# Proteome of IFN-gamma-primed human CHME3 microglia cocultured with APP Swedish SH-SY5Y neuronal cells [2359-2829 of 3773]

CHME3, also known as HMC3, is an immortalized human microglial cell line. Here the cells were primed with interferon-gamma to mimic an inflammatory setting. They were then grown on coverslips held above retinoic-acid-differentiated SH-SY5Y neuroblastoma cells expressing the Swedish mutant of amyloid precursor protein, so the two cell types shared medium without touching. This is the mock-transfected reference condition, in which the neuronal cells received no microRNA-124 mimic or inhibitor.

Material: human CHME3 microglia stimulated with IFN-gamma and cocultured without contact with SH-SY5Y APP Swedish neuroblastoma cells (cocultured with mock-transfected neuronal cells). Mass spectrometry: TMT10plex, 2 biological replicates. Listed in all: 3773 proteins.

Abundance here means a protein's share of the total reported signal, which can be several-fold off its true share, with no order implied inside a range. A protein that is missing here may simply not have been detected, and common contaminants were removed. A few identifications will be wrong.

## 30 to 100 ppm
AAMDC
ABRAXAS2
ABT1
ACAA2
ACAD8
ACOT9
ACOX3
ACP2
ACSF2
ACTR5
ADAM9
AHCTF1
AK6
AKAP17A
AKT2
ALDOC
ALG1
ANKRD17
ANKRD54
ANKZF1
ANO10
ANXA3
ARAP3
ARFGEF1
ARFGEF2
ARHGEF12
ARID1B
ARL6IP4
ARMC1
ARMC9
ASCC1
ASCC3
ASPSCR1
ATF1
ATL1
ATP5J
ATP6V0A2
B3GAT3
BABAM1
BCCIP
BET1L
BIN3
BLOC1S5
C11orf68
C11orf96
C17ORF75
C1orf198
C2CD5
CALCOCO2
CAMK2D
CAND2
CAPN7
CBL
CCDC167
CCDC25
CCDC80
CCDC88A
CCNH
CCS
CD59
CDC25B
CDC40
CDH2
CDK12
CENPE
CFDP1
CGGBP1
CHAF1A
CHD8
CHEK1
CHP1
CIAPIN1
CKAP2L
CKB
CLIC6
CLPTM1L
CNN2
COG1
COG5
COG8
COMMD6
COPS3
COPS7A
CPT1A
CRABP2
CRAT
CRLF3
CROCC
CRYZL1
CSNK1D
CSNK1G1
CSNK2A1
CSRP2
CTBP1
CTIF
CTSS
CYFIP1
DAP3
DCTPP1
DDX19A
DDX3Y
DDX49
DDX55
DENND5B
DIP2A
DIP2B
DIS3L2
DLAT
DNAJB12
DNAJB2
DNAJC1
DNAJC17
DRG2
DST
DTL
DYNC2H1
ECE1
ECSIT
EDC3
EGLN1
EHHADH
EIF2A
EIF2B2
EIF3F
ELAVL4
ELP2
ENG
ENO2
EPB41
EPHB2
EPS15
ERAP1
ERAP2
ERGIC2
ETF1
EVI5
EXOSC5
EXOSC6
EXOSC7
FAM114A2
FAM210A
FAM65A
FAM76B
FAM91A1
FAR1
FASTKD5
FCHSD1
FERMT3
FGF2
FIS1
FMNL1
FN3K
FNBP4
FOXRED1
FSD1
FTO
FUNDC2
G3BP1
GABARAPL2
GAPVD1
GCC1
GCC2
GFM2
GGH
GINS2
GIPC1
GLYR1
GMPPA
GNAO1
GOLGA3
GOLGA5
GOSR1
GPALPP1
GPHN
GPSM1
GPT2
GPX8
GSDME
GSPT2
GTF2E2
GTF3C3
H3BN98
HAUS6
HDHD5
HEMK2
HIF1AN
HIP1
HMCES
HMGB1
HMMR
HMOX2
HPF1
HPRT1
HSD17B11
HSF1
HSPA1B
HTT
HYPK
IFIT2
IMP3
INCENP
INTS3
IST1
IVD
JMJD6
KBTBD2
KDM1A
KIF16B
KIF1C
KIF20B
KIF2C
KIF3B
KIF7
KNOP1
KNSTRN
LAMA5
LCLAT1
LCMT1
LENG1
LEO1
LMCD1
LMF2
LPCAT1
LSM14B
LSM4
LYN
LYPLAL1
LYRM4
LZIC
MADD
MAP7D3
MAPK14
MARK2
MECP2
MED23
MET
MFAP1
MICAL2
MICALL1
MIPEP
MMTAG2
MOGS
MOXD1
MPP6
MRM3
MRPL22
MRPL24
MRPL37
MRPL38
MRPL44
MRPL49
MRPL53
MRPS25
MRPS35
MRTO4
MSTO1
MTCH2
MTMR1
MTR
MVD
MX2
MYD88
NAA50
NAB2
NAMPT
NARS2
NCAPD3
NDUFA6
NDUFB10
NDUFB11
NDUFS4
NEMP1
NEO1
NEU1
NF1
NHP2
NOA1
NOC4L
NOP53
NPC2
NSMCE1
NT5C3A
NUDT9
OAS1
OBSL1
OSBPL8
OXSR1
P0DN76 (Splicing factor U2AF 35 kDa subunit-like protein)
PACS1
PAK4
PALM
PALM2AKAP2
PANK4
PAPSS1
PCK2
PDCL3
PDK3
PDLIM4
PDLIM7
PDXP
PEG10
PFDN5
PHAX
PICALM
PIGT
PIK3R4
PIP5K1A
PLK1
PLXND1
PNISR
POLR1B
POLR3A
POLR3C
PPAT
PPCS
PPIL2
PPP1R10
PPP4C
PPP4R3A
PREB
PRSS12
PSMB7
PSMD4
PTGR1
RAB34
RAB3D
RAB4A
RAB5B
RAB5C
RAB8B
RABGGTA
RAC2
RAD1
RBBP5
RBCK1
RBM26
RBM27
RBM42
RBM7
RBX1
RDH14
RELCH
RFT1
RGS10
RILPL1
RMDN3
RNF181
RNF25
RNGTT
RPIA
RPP30
RPRD2
RSBN1
RTFDC1
RXRB
SAP130
SAP30
SCAF1
SCAF11
SCO1
SERINC3
SERPINB8
SGPL1
SH3BP1
SH3BP4
SH3BP5L
SIL1
SLC1A4
SLC25A5
SLC39A10
SLC4A7
SLX9
SMARCD2
SMC6
SMG1
SMG6
SMURF2
SNRPA1
SNTB2
SNU13
SNX27
SNX9
SOAT1
SP110
SPC24
SPTBN2
SPTLC1
SRP54
SSBP1
SSSCA1
STAG1
STAM2
STARD7
STK33
STRBP
STX18
STX1B
SUGP1
SV2A
SYAP1
TAF10
TAGLN3
TAPBP
TARS2
TATDN1
TBC1D2
TBC1D20
TBC1D23
TBC1D24
TBC1D9B
TCAF1
TCEB3
TGM2
TK1
TKFC
TM9SF3
TMEM11
TMEM126A
TMEM245
TMUB1
TONSL
TOR1AIP2
TP53BP2
TPPP3
TRAF2
TRAPPC4
TRAPPC5
TRAPPC6B
TRIM65
TRIO
TRMT1L
TSC22D2
TTK
TUBB6
UBE2H
UBE4A
UBE4B
UBL4A
UBLCP1
UBXN4
UPF2
UQCRQ
URB2
USE1
USF1
USP16
USP34
USP47
USP48
UTP18
VMA12
VPS11
VPS13C
VPS16
VPS26B
VPS29
VPS45
VPS51
VPS53
WDR18
WDR44
WDR6
XIAP
YARS2
YOD1
YTHDF3
ZC3H13
ZKSCAN1
ZNF451
ZNF598
ZYX